# Drosophila melanogaster Pdsw, NADH dehydrogenase [ubiquinone] 1 beta subcomplex subunit 10

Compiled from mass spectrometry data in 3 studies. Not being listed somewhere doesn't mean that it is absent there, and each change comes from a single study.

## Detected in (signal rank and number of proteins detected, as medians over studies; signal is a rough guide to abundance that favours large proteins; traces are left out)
  whole body — no. 270 of 3100 (1 study)
  female reproductive tract — no. 320 of 1700 (1 study)
  male accessory gland — no. 440 of 1500 (1 study)

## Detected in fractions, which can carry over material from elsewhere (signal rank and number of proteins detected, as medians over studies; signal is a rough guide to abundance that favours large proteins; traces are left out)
  S2 cells, lipid droplets — no. 1100 of 4100 (1 study)